Title: mig-3 (12-oxophytodienoate reductase 1), Neurospora crassa

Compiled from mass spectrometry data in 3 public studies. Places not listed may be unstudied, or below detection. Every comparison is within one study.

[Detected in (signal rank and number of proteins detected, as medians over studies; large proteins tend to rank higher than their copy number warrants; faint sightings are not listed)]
cultured cells [#270 of 3200 (2 studies, 170 to 380)]
conidia [#380 of 3600 (1 study)]
mycelium [#760 of 3600 (1 study)]